EHD3 Small ribosomal subunit protein mS47 in Saccharomyces cerevisiae [P28817]

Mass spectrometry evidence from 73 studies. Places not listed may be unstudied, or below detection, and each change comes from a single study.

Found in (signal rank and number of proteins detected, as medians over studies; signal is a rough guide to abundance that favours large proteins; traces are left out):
- colonies	rank 1100 of 2500 (1 study)
- cultured cells	rank 1400 of 3400 (64 studies, middle half 1100 to 1900)

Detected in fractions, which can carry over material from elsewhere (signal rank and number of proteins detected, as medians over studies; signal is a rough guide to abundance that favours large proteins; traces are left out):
- cultured cells, mitochondria	rank 220 of 2000 (6 studies, 130 to 730)
- cultured cells, nucleus	rank 720 of 3400 (1 study)
- cultured cells, crude membranes	rank 1000 of 3500 (1 study)

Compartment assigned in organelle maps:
- mitochondrion	yeast cells

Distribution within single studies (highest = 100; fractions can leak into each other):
- fractions of cultured cells: whole 100, crude membranes 94, carbonate-washed membranes 50, ER membranes, Rtn1 immunoisolation 16
- fractions of cultured cells: 3,000 g pellet 100, 1,000 g pellet 85, 6,000 g pellet 34

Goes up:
- chromatin fraction of alpha-factor G1-arrested Saccharomyces cerevisiae cells; Zeocin vs untreated, in wild-type cells: 1.3× (n=3)
- Saccharomyces cerevisiae cells; 42 °C for 60 min vs 25 °C, Hsf1-depleted Msn2/4-deleted cells: 2.4× (n=3)
- Saccharomyces cerevisiae cells; 37 °C for 60 min vs 25 °C, Hsf1-depleted Msn2/4-deleted cells: 2.4× (n=3)
- clarified lysate of Saccharomyces cerevisiae BY4742 cells from log-phase culture; desiccated and rehydrated soluble fraction vs total lysate: 1.6× (n=3)
- Saccharomyces cerevisiae cells; ethanol vs glucose as carbon source, wild type: 2.1× (n=4)
- whole cells of Saccharomyces cerevisiae strain BY4741; oleate vs glucose as carbon source: 1.6× (n=4)

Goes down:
- soluble fraction of Saccharomyces cerevisiae cultures; 46 °C for 30 min vs 25 °C: 2.2× (n=3)
- Saccharomyces cerevisiae chemostat cultures at dilution rate 0.2 per hour; nitrogen limitation (C/N 50) vs carbon limitation: 1.5× (n=2)
- Saccharomyces cerevisiae cells; 2 h recovery vs YPE growth, wild type: 1.5× (n=3)
- mitochondria isolated from Saccharomyces cerevisiae YPH499 cells; 37 °C vs 23 °C in wild type: 2× (n=4)

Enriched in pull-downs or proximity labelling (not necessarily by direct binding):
- anti-FLAG pull-downs from Saccharomyces cerevisiae cells; FLAG-tagged Jlp2 pull-down vs HA-tagged Jlp2 control: 8.4× (n=4)

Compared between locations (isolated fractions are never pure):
- high-speed sedimentation fractions of cross-linked lysate of Saccharomyces cerevisiae cells expressing Myc-tagged Tpk3; pellet vs supernatant fraction, unstressed: 3.5× higher (n=3)